## AASDHPPT (Aminoadipate-semialdehyde dehydrogenase-phosphopantetheinyl transferase) in Chlorocebus sabaeus [A0A0D9S2B1]

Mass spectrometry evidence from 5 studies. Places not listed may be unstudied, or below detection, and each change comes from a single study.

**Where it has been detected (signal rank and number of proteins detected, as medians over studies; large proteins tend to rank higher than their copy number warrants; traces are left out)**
- COS-7 cells; rank 1200 of 7900 (1 study)
- Vero E6 cells; rank 1700 of 5100 (2 studies, 1100 to 2400)
- Vero E6 cells (Chlorocebus sabaeus with Severe acute respiratory syndrome coronavirus 2); rank 1700 of 4300 (4 studies, 1000 to 2700)